Detergent-insoluble fraction of human H9 embryonic stem cells [1-554 of 5549]

Human H9 embryonic stem cells were lysed in a mild NP-40 buffer, homogenized, freeze-thawed and centrifuged. The insoluble pellet was then solubilized with SDS and analysed by label-free DIA mass spectrometry. This pellet holds chromatin along with cytoskeletal and other detergent-resistant material. The study used it to ask whether the candidate membrane-bound transcriptional regulator PREB is associated with chromatin.

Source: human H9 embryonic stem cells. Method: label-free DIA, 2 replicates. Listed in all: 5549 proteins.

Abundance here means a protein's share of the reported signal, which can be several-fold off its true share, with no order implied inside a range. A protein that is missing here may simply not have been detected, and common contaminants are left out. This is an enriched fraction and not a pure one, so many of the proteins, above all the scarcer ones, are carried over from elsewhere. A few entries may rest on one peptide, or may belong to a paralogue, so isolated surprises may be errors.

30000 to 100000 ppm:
• H2AX	known location: nucleus and chromosome
• H2BC14	known location: nucleus and chromosome
• H4C1	known location: nucleus and chromosome

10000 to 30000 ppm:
• ACTB	known location: cytoplasm and cytoskeleton
• H1-4	known location: nucleus and chromosome
• H1-5	known location: nucleus and chromosome
• H3-7	known location: nucleus and chromosome
• HNRNPA1	known location: nucleus and cytoplasm
• HNRNPC	known location: nucleus
• HNRNPU	known location: nucleus and chromosome
• TUBB3	known location: cytoplasm and cytoskeleton

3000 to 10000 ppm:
• CBX3	known location: nucleus
• DNMT3B	known location: nucleus
• EEF1A1	known location: cytoplasm and nucleus
• EEF1A2	known location: endoplasmic reticulum
• GAPDH	known location: cytoplasm and cytosol
• H2AC11/H2AC7/H2AC20/…	known location: nucleus and chromosome
• H2AC4/H2AC25/H2AC6	known location: nucleus and chromosome
• H2AZ1/H2AZ2	known location: nucleus and chromosome
• H3C1/H3C15	known location: nucleus and chromosome
• HNRNPA2B1	known location: nucleus and nucleoplasm
• HNRNPK	known location: cytoplasm and nucleus
• HNRNPM	known location: nucleus and nucleolus
• L1TD1
• NPM1	known location: nucleus and nucleolus
• PPIA	known location: cytoplasm and secreted
• PSIP1	known location: nucleus
• RPL24	known location: cytoplasm
• RPL6	known location: cytoplasm and cytosol
• RPS27A	known location: cytoplasm and nucleus
• RPS5	known location: cytoplasm and nucleus
• SRSF3	known location: nucleus and cytoplasm
• SRSF7	known location: nucleus and cytoplasm
• TUBA4A	known location: cytoplasm and cytoskeleton
• TUBB6	known location: cytoplasm and cytoskeleton
• XRCC5	known location: nucleus and nucleolus

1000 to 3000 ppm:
• ACTA1	known location: cytoplasm and cytoskeleton
• ADAR	known location: cytoplasm and nucleus
• ALYREF	known location: nucleus and cytoplasm
• ATP5F1A	known location: mitochondrion and cell membrane
• ATP5F1B	known location: mitochondrion
• BANF1	known location: nucleus and chromosome
• CAPZA1	known location: cytoplasm and cytoskeleton
• CBX5	known location: nucleus and chromosome
• COX5A	known location: mitochondrion
• DAZAP1	known location: cytoplasm and nucleus
• DBN1	known location: cytoplasm and cell projection
• DDX17	known location: nucleus and nucleolus
• DDX21	known location: nucleus and nucleolus
• DDX39B	known location: nucleus and cytoplasm
• DDX5	known location: nucleus and nucleolus
• DEK	known location: nucleus
• DHX9	known location: nucleus and nucleoplasm
• DNMT3A	known location: nucleus and chromosome
• DPPA4	known location: nucleus
• EEF2	known location: cytoplasm and nucleus
• EIF4A1	known location: cytoplasm and perinuclear region
• EIF4A3	known location: nucleus and cytoplasm
• FAU	known location: cytoplasm and nucleus
• FBL	known location: nucleus and nucleolus
• FGF2	known location: secreted and nucleus
• FLNA	known location: cytoplasm and cell cortex
• FUS	known location: nucleus
• GAR1	known location: nucleus and nucleolus
• GPC4	known location: cell membrane and secreted
• H2BC26	known location: nucleus and chromosome
• HMGA1	known location: nucleus and chromosome
• HMGA2	known location: nucleus
• HMGB1	known location: nucleus and chromosome
• HNRNPAB	known location: nucleus and cytoplasm
• HNRNPD	known location: nucleus and cytoplasm
• HNRNPDL	known location: nucleus and cytoplasm
• HNRNPH1	known location: nucleus and nucleoplasm
• HNRNPH3	known location: nucleus
• HNRNPL	known location: nucleus and nucleoplasm
• HNRNPR	known location: nucleus and microsome
• HNRNPUL2	known location: nucleus
• HSP90AA1	known location: nucleus and cytoplasm
• HSP90AB1	known location: cytoplasm and melanosome
• HSPA5	known location: endoplasmic reticulum and melanosome
• HSPA8	known location: cytoplasm and melanosome
• HSPA9	known location: mitochondrion and nucleus
• HSPD1	known location: mitochondrion
• IGF2BP1	known location: nucleus and cytoplasm
• ILF3	known location: nucleus and nucleolus
• KHDRBS1	known location: nucleus and cytoplasm
• KHSRP	known location: nucleus and cytoplasm
• KPNA2	known location: cytoplasm and nucleus
• KRT8	known location: cytoplasm and nucleus
• LAMC1	known location: secreted and extracellular space
• LIN28A	known location: cytoplasm and rough endoplasmic reticulum
• LMNB1	known location: nucleus
• MACROH2A1	known location: nucleus and chromosome
• MATR3	known location: nucleus
• MIF	known location: secreted and cytoplasm
• MYH10	known location: cell projection and lamellipodium
• MYL6
• NCL	known location: nucleus and nucleolus
• NOLC1	known location: nucleus and nucleolus
• NONO	known location: nucleus and nucleolus
• PABPC4	known location: cytoplasm
• PARP1	known location: chromosome and nucleus
• PCBP1	known location: nucleus and cytoplasm
• PCBP2	known location: nucleus and cytoplasm
• PDIA3	known location: endoplasmic reticulum and melanosome
• PFN1	known location: cytoplasm and cytoskeleton
• PNN	known location: nucleus and cell junction
• PRDX1	known location: cytoplasm and melanosome
• PTBP1	known location: nucleus
• PTBP2	known location: nucleus
• RAN	known location: nucleus and cytoplasm
• RBMX	known location: nucleus
• RCC1	known location: nucleus and chromosome
• RNPS1	known location: nucleus and cytoplasm
• RPL10	known location: cytoplasm
• RPL10A	known location: cytoplasm
• RPL12	known location: cytoplasm
• RPL13	known location: cytoplasm
• RPL15	known location: cytoplasm
• RPL18	known location: cytoplasm and cytosol
• RPL23	known location: cytoplasm
• RPL23A	known location: cytoplasm and nucleus
• RPL26	known location: cytoplasm
• RPL27	known location: cytoplasm and cytosol
• RPL27A	known location: cytoplasm
• RPL29	known location: cytoplasm
• RPL35A	known location: cytoplasm
• RPL4	known location: cytoplasm
• RPL7	known location: cytoplasm
• RPL7A	known location: cytoplasm
• RPL8	known location: cytoplasm
• RPLP1
• RPLP2
• RPS13	known location: cytoplasm and nucleus
• RPS14	known location: cytoplasm and nucleus
• RPS15A	known location: cytoplasm and nucleus
• RPS18	known location: cytoplasm
• RPS19	known location: cytoplasm and nucleus
• RPS2	known location: cytoplasm and nucleus
• RPS3A	known location: cytoplasm and nucleus
• RPS4X	known location: cytoplasm and nucleus
• RPS6	known location: cytoplasm and nucleus
• RPS9	known location: cytoplasm and nucleus
• RPSA	known location: cell membrane and cytoplasm
• SAP18	known location: nucleus and cytoplasm
• SERPINH1	known location: endoplasmic reticulum
• SFPQ	known location: nucleus and cytoplasm
• SNU13	known location: nucleus and nucleolus
• SRP9	known location: cytoplasm
• SRSF1	known location: cytoplasm and nucleus
• SRSF4	known location: nucleus
• SRSF6	known location: nucleus
• TFAM	known location: mitochondrion
• TMPO	known location: nucleus and chromosome
• TOP2A	known location: cytoplasm and nucleus
• TPM4	known location: cytoplasm and cytoskeleton
• TRIM28	known location: nucleus
• TUBB	known location: cytoplasm and cytoskeleton
• TUBB4B	known location: cytoplasm and cytoskeleton
• VDAC1	known location: mitochondrion and cell membrane
• VIM	known location: cytoplasm and cytoskeleton
• WDR36	known location: nucleus and nucleolus
• XRCC6	known location: nucleus and chromosome

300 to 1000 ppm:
• ACIN1	known location: nucleus and nucleoplasm
• ACTN1	known location: cytoplasm and cytoskeleton
• ACTN4	known location: nucleus and cytoplasm
• AHCY	known location: cytoplasm and melanosome
• ALDOA	known location: cytoplasm and myofibril
• ALPL	known location: cell membrane and extracellular vesicle membrane
• APEX1	known location: nucleus and nucleolus
• APOE	known location: secreted and extracellular space
• ARID3B	known location: nucleus
• ATIC	known location: cytoplasm and cytosol
• ATP5ME	known location: mitochondrion
• AURKB	known location: nucleus and chromosome
• BAZ1B	known location: nucleus
• BCLAF1	known location: cytoplasm and nucleus
• BOP1	known location: nucleus and nucleolus
• C1QBP	known location: mitochondrion and nucleus
• CALD1	known location: cytoplasm and cytoskeleton
• CALM1/CALM2/CALM3	known location: cytoplasm and cytoskeleton
• CANX	known location: endoplasmic reticulum and mitochondrion
• CAPZB	known location: cytoplasm and cytoskeleton
• CCAR2	known location: nucleus and cytoplasm
• CCDC124	known location: cytoplasm and cytoskeleton
• CCDC86	known location: nucleus and chromosome
• CCT2	known location: cytoplasm
• CCT3	known location: cytoplasm
• CCT5	known location: cytoplasm and cytoskeleton
• CCT8	known location: cytoplasm and cytoskeleton
• CDC5L	known location: nucleus and cytoplasm
• CDCA7	known location: nucleus and cytoplasm
• CDCA7L	known location: cytoplasm and nucleus
• CDCA8	known location: nucleus and nucleolus
• CENPV	known location: chromosome and centromere
• CHAF1A	known location: nucleus
• CHAMP1	known location: nucleus and chromosome
• CHTOP	known location: nucleus and nucleolus
• CKB	known location: cytoplasm and cytosol
• CLDN6	known location: cell junction and tight junction
• CLTC	known location: cytoplasmic vesicle membrane and membrane
• CNBP	known location: nucleus and cytoplasm
• CNN2
• CORO1C	known location: cell membrane and cell projection
• COX4I1	known location: mitochondrion
• COX5B	known location: mitochondrion
• COX6B1	known location: mitochondrion
• CPSF6	known location: nucleus and nucleoplasm
• CRABP1	known location: cytoplasm
• CSDE1	known location: cytoplasm and stress granule
• CSE1L	known location: cytoplasm and nucleus
• DCAF13	known location: nucleus and nucleolus
• DDX18	known location: nucleus and nucleolus
• DDX27	known location: nucleus and nucleolus
• DDX3X	known location: cell membrane and nucleus
• DDX46	known location: nucleus and cajal body
• DDX52	known location: nucleus and nucleolus
• DDX56	known location: nucleus and nucleolus
• DHX15	known location: nucleus and nucleolus
• DKC1	known location: nucleus and nucleolus
• DNAJB6	known location: cytoplasm and perinuclear region
• DNTTIP2	known location: nucleus and nucleolus
• DPY30	known location: nucleus and Golgi
• DPYSL3	known location: cytoplasm and cell projection
• EBNA1BP2	known location: nucleus and nucleolus
• EDF1	known location: cytoplasm and nucleus
• EIF2S1	known location: cytoplasm and stress granule
• EIF4H	known location: cytoplasm and perinuclear region
• EIF6	known location: cytoplasm and nucleus
• ELAVL1	known location: cytoplasm and nucleus
• ENO1	known location: cytoplasm and cell membrane
• ERH	known location: nucleus
• ERP29	known location: endoplasmic reticulum and melanosome
• EWSR1	known location: nucleus and cytoplasm
• FASN	known location: cytoplasm and melanosome
• FLNB	known location: cytoplasm and cell cortex
• FTSJ3	known location: nucleus and nucleolus
• FUBP1	known location: nucleus
• FUBP3	known location: nucleus
• FXR1	known location: cytoplasm and cytoplasmic ribonucleoprotein granule
• G3BP1	known location: cytoplasm and cytosol
• GANAB	known location: endoplasmic reticulum and Golgi
• GNL2	known location: nucleus and nucleolus
• GSTP1	known location: cytoplasm and mitochondrion
• GTPBP4	known location: nucleus and nucleolus
• H1-0	known location: nucleus and chromosome
• H2AC21	known location: nucleus and chromosome
• HADHA	known location: mitochondrion
• HDAC2	known location: nucleus and cytoplasm
• HEATR1	known location: nucleus and nucleolus
• HMGB2	known location: nucleus and chromosome
• HMGB3	known location: nucleus and chromosome
• HNRNPA0	known location: nucleus
• HNRNPUL1	known location: nucleus
• HP1BP3	known location: nucleus and chromosome
• HSD17B4	known location: peroxisome
• HSP90B1	known location: endoplasmic reticulum and sarcoplasmic reticulum lumen
• HSPA1L
• HSPE1	known location: mitochondrion
• IGF2BP2	known location: nucleus and cytoplasm
• IGF2BP3	known location: nucleus and cytoplasm
• ILF2	known location: nucleus and nucleolus
• IMMT	known location: mitochondrion
• INCENP	known location: nucleus and chromosome
• KPNB1	known location: cytoplasm and nucleus
• KRT18	known location: nucleus and cytoplasm
• KRT19
• LAMB1	known location: secreted and extracellular space
• LAS1L	known location: nucleus and nucleolus
• LDHB	known location: cytoplasm and mitochondrion
• LIG3	known location: mitochondrion and nucleus
• LMNA	known location: nucleus and nucleoplasm
• LMNB2	known location: nucleus
• LRRC47
• LRRC59	known location: microsome membrane and endoplasmic reticulum
• LUC7L
• MACROH2A2	known location: nucleus and chromosome
• MAK16	known location: nucleus and nucleolus
• MARCKSL1	known location: cytoplasm and cytoskeleton
• MAT2A
• MCM5	known location: nucleus and chromosome
• MDH1	known location: cytoplasm and cytosol
• MDH2	known location: mitochondrion
• MKI67	known location: chromosome and nucleus
• MPHOSPH10	known location: nucleus and nucleolus
• MRTO4	known location: nucleus and nucleolus
• MT-CO2	known location: mitochondrion
• MYH9	known location: cytoplasm and cytoskeleton
• MYL12B/MYL12A
• NAP1L1	known location: nucleus and melanosome
• NARS1	known location: cytoplasm
• NAT10	known location: nucleus and nucleolus
• NES
• NIFK	known location: nucleus and nucleolus
• NOC4L	known location: nucleus and nucleolus
• NOL7	known location: nucleus and nucleolus
• NOP16	known location: nucleus and nucleolus
• NOP2	known location: nucleus and nucleolus
• NOP56	known location: nucleus and nucleolus
• NOP58	known location: nucleus and nucleolus
• NUP153	known location: nucleus and nuclear pore complex
• NUP35	known location: nucleus and nuclear pore complex
• P4HB	known location: endoplasmic reticulum and melanosome
• PABPC1	known location: cytoplasm and stress granule
• PAICS
• PCNA	known location: nucleus
• PDCD11	known location: nucleus and nucleolus
• PDHB	known location: mitochondrion
• PDIA6	known location: endoplasmic reticulum and cell membrane
• PELP1	known location: nucleus and nucleolus
• PES1	known location: nucleus and nucleolus
• PGAM1
• PGD	known location: cytoplasm
• PGK1	known location: cytoplasm and cytosol
• PGRMC1	known location: microsome membrane and smooth endoplasmic reticulum membrane
• PHGDH
• PIH1D1	known location: nucleus
• PKM	known location: cytoplasm and nucleus
• PLEC	known location: cytoplasm and cytoskeleton
• POGZ	known location: nucleus and chromosome
• PPIB	known location: virion and endoplasmic reticulum
• PPIG	known location: nucleus
• PPM1G	known location: cytoplasm and membrane
• PQBP1	known location: nucleus and cytoplasmic granule
• PRDX6	known location: cytoplasm and lysosome
• PRKDC	known location: nucleus and nucleolus
• PRPF38A	known location: nucleus
• PSMC2	known location: cytoplasm
• PSPC1	known location: nucleus and nucleolus
• PTGES3	known location: cytoplasm
• RAB13	known location: cell membrane and cytoplasmic vesicle membrane
• RAD21	known location: nucleus and chromosome
• RALY	known location: nucleus
• RANBP1
• RBBP4	known location: nucleus and chromosome
• RBM14	known location: nucleus and nucleolus
• RBM25	known location: nucleus and cytoplasm
• RBM3	known location: nucleus and cytoplasm
• RBM39	known location: nucleus
• RBPMS2	known location: cytoplasm and nucleus
• RPA3	known location: nucleus
• RPF2	known location: nucleus and nucleolus
• RPL11	known location: nucleus and nucleolus
• RPL13A	known location: cytoplasm
• RPL14	known location: cytoplasm
• RPL17	known location: cytoplasm
• RPL19	known location: cytoplasm
• RPL21	known location: cytoplasm and cytosol
• RPL3	known location: nucleus and nucleolus
• RPL31	known location: cytoplasm
• RPL34	known location: cytoplasm and cytosol
• RPL35	known location: cytoplasm
• RPL36	known location: cytoplasm and cytosol
• RPL39/RPL39P5	known location: cytoplasm
• RPL5	known location: cytoplasm and nucleus
• RPL7L1
• RPL9	known location: cytoplasm
• RPS10	known location: cytoplasm and nucleus
• RPS11	known location: cytoplasm and nucleus
• RPS12	known location: cytoplasm and nucleus
• RPS15	known location: cytoplasm
• RPS16	known location: cytoplasm and nucleus
• RPS17	known location: cytoplasm and nucleus
• RPS20	known location: cytoplasm
• RPS24	known location: cytoplasm and nucleus
• RPS25	known location: cytoplasm
• RPS26	known location: cytoplasm and cytosol
• RPS27	known location: cytoplasm and nucleus
• RPS28	known location: cytoplasm and cytosol
• RPS3	known location: cytoplasm and nucleus
• RPS7	known location: cytoplasm and cytoskeleton
• RPS8	known location: cytoplasm and membrane
• RRP1	known location: nucleus and nucleolus
• RRP9	known location: nucleus and nucleolus
• RRS1	known location: nucleus and nucleolus
• RSL1D1	known location: nucleus and nucleolus
• RSL24D1	known location: nucleus and nucleolus
• RTCB	known location: nucleus and cytoplasm
• RUVBL2	known location: nucleus and nucleoplasm
• SAFB	known location: nucleus
• SAFB2	known location: cytoplasm and nucleus
• SALL4	known location: cytoplasm and nucleus
• SARNP	known location: nucleus
• SF1	known location: nucleus
• SF3A3	known location: nucleus
• SF3B1	known location: nucleus
• SF3B2	known location: nucleus
• SF3B6	known location: nucleus
• SHMT2	known location: mitochondrion and cytoplasm
• SLC25A3	known location: mitochondrion
• SLC25A5	known location: mitochondrion and membrane
• SLIRP	known location: mitochondrion and nucleus
• SLTM	known location: nucleus
• SMARCA4	known location: nucleus
• SMARCA5	known location: nucleus and chromosome
• SMARCC1	known location: nucleus and cytoplasm
• SMC1A	known location: nucleus and chromosome
• SMU1	known location: cytoplasm and nucleus
• SND1	known location: cytoplasm and nucleus
• SNRNP200	known location: nucleus
• SNRNP70	known location: nucleus and nucleoplasm
• SNRPB2	known location: nucleus
• SNRPD2	known location: cytoplasm and cytosol
• SNRPE	known location: cytoplasm and cytosol
• SNW1	known location: nucleus
• SON	known location: nucleus
• SPATS2L	known location: cytoplasm and nucleus
• SPTAN1	known location: cytoplasm and cytoskeleton
• SRP14	known location: cytoplasm
• SRRM2	known location: nucleus
• SRSF10	known location: nucleus and cytoplasm
• SRSF2	known location: nucleus and nucleoplasm
• SRSF5	known location: nucleus
• SRSF9	known location: nucleus
• SSRP1	known location: nucleus and nucleolus
• STIP1	known location: cytoplasm and nucleus
• STMN1	known location: cytoplasm and cytoskeleton
• SUMO2	known location: nucleus and pml body
• SUPT16H	known location: nucleus and chromosome
• SYNCRIP	known location: cytoplasm and microsome
• TAF15	known location: nucleus and cytoplasm
• TARDBP	known location: nucleus and cytoplasm
• TCOF1	known location: nucleus and nucleolus
• TCP1	known location: cytoplasm and cytosol
• THRAP3	known location: nucleus and nucleoplasm
• THY1	known location: cell membrane
• TJP1	known location: cell membrane and cell junction
• TJP2	known location: cell junction and adherens junction
• TKT
• TMOD3	known location: cytoplasm and cytoskeleton
• TOMM20	known location: mitochondrion
• TOMM7	known location: mitochondrion
• TOP1	known location: nucleus and nucleolus
• TOP2B	known location: nucleus and nucleolus
• TPI1	known location: cytoplasm
• TPM1	known location: cytoplasm and cytoskeleton
• TRA2B	known location: nucleus
• TRMT112	known location: nucleus and nucleoplasm
• TUBB2A	known location: cytoplasm and cytoskeleton
• TUBB2B	known location: cytoplasm and cytoskeleton
• TXN	known location: nucleus and cytoplasm
• UBE2I	known location: nucleus and cytoplasm
• UBTF	known location: nucleus and nucleolus
• UHRF1	known location: nucleus
• UTP14A	known location: nucleus and nucleolus
• UTP3	known location: nucleus and nucleolus
• VDAC2	known location: mitochondrion and membrane
• VRTN	known location: nucleus
• WDR46	known location: nucleus and nucleolus
• WDR74	known location: nucleus and nucleolus
• XRN2	known location: nucleus and nucleolus
• YBX1	known location: cytoplasm and nucleus
• ZNF326	known location: nucleus

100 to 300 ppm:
• AATF	known location: nucleus and nucleolus
• ACTL6A	known location: nucleus
• ANXA5
• API5	known location: nucleus and cytoplasm
• ARPC3	known location: cytoplasm and cytoskeleton
• BASP1	known location: cell membrane and cell projection
• BMS1	known location: nucleus and nucleolus
• BOLA2	known location: cytoplasm and nucleus
• BPTF	known location: cytoplasm and nucleus
• CAPZA2
• CCT6A	known location: cytoplasm
• CDK1	known location: nucleus and cytoplasm
• CEBPZ	known location: nucleus
• CELF1	known location: nucleus and cytoplasm
• CGN	known location: cell junction and tight junction
• CHD5	known location: nucleus and chromosome
• CLTA	known location: cytoplasmic vesicle membrane and membrane
• COX6A1	known location: mitochondrion
• CS	known location: mitochondrion
• CSTF2T	known location: nucleus
• DDOST	known location: endoplasmic reticulum
• DDX10	known location: cytoplasm and nucleus
• DDX47	known location: nucleus and nucleolus
• DPF2	known location: nucleus and cytoplasm
• EIF5A	known location: cytoplasm and nucleus
• EZR	known location: apical cell membrane and cell projection
• FEN1	known location: nucleus and nucleolus
• FKBP8	known location: mitochondrion
• GATAD2A	known location: nucleus and chromosome
• HNRNPA3	known location: nucleus
• HNRNPH2	known location: nucleus and nucleoplasm
• HSPA4	known location: cytoplasm
• HSPB1	known location: cytoplasm and nucleus
• IK	known location: nucleus and nucleoplasm
• IMP4	known location: nucleus and nucleolus
• KDM1A	known location: nucleus and chromosome
• KIF22	known location: nucleus and cytoplasm
• LASP1	known location: cytoplasm and cell cortex
• LIMA1	known location: cytoplasm and cell junction
• LLPH	known location: nucleus and nucleolus
• LRPPRC	known location: mitochondrion and nucleus
• LUC7L2	known location: nucleus and nucleoplasm
• LYAR	known location: nucleus and nucleolus
• MTHFD1	known location: cytoplasm
• MTREX	known location: nucleus and nucleoplasm
• MYBBP1A	known location: cytoplasm and nucleus
• NASP	known location: cytoplasm and nucleus
• NCOA5	known location: nucleus
• NOL9	known location: nucleus and nucleolus
• NOP14	known location: nucleus and nucleolus
• NUP155	known location: nucleus and nuclear pore complex
• NUP93	known location: nucleus and nuclear pore complex
• NUP98	known location: nucleus and nuclear pore complex
• OLA1	known location: cytoplasm and nucleus
• PABPN1	known location: nucleus and cytoplasm
• PCK2	known location: mitochondrion
• PDAP1
• PDS5B	known location: nucleus
• PINX1	known location: nucleus and nucleolus
• PNKP	known location: nucleus and chromosome
• POLDIP3	known location: nucleus and cytoplasm
• PPAN	known location: nucleus and nucleolus
• PRPF40A	known location: nucleus
• PRPF6	known location: nucleus and nucleoplasm
• PUS7L
• RAB1A	known location: Golgi and endoplasmic reticulum
• RAB7A	known location: cytoplasmic vesicle and phagosome membrane
• RAC1	known location: cell membrane and melanosome
• RBM22	known location: nucleus and cytoplasm
• RBM4	known location: nucleus and nucleolus
• RBPMS	known location: nucleus and cytoplasm
• RHOC	known location: cell membrane and cleavage furrow
• RPL30	known location: cytoplasm
• RPN1	known location: endoplasmic reticulum and melanosome
• RPS29	known location: cytoplasm and cytosol
• RRP1B	known location: nucleus and nucleolus
• SALL2	known location: nucleus
• SET	known location: cytoplasm and cytosol
• SF3A1	known location: nucleus
• SLC25A6	known location: mitochondrion and membrane
• SMARCB1	known location: nucleus
• SNRPC	known location: nucleus
• SPTBN1	known location: cytoplasm and cytoskeleton
• SQSTM1	known location: cytoplasmic vesicle and autophagosome
• SRRT	known location: nucleus and nucleoplasm
• THOC1	known location: nucleus and nucleoplasm
• TIMM13	known location: mitochondrion
• TOMM6	known location: mitochondrion
• TPM3	known location: cytoplasm and cytoskeleton
• TPX2	known location: nucleus and cytoplasm
• TUFM	known location: mitochondrion
• UBA1	known location: cytoplasm and mitochondrion
• UBE2D3	known location: cell membrane and endosome membrane
• UBE2M
• UCHL1	known location: cytoplasm and endoplasmic reticulum
• WDR1	known location: cytoplasm and cytoskeleton
• WDR18	known location: nucleus and nucleolus
• XRCC1	known location: nucleus and chromosome
• YTHDC1	known location: nucleus
• ZMYND8	known location: nucleus and chromosome
• ZNF687	known location: cytoplasm and nucleus

Core and linker histones dominate the list, followed by hnRNPs and SR splicing factors, as expected for a chromatin-rich pellet. The pluripotency-associated proteins DNMT3B and L1TD1 rank high. Actin and tubulins are also present, so the fraction is not purely nuclear. The replicates are technical repeats from a single cell line, not independent biological samples.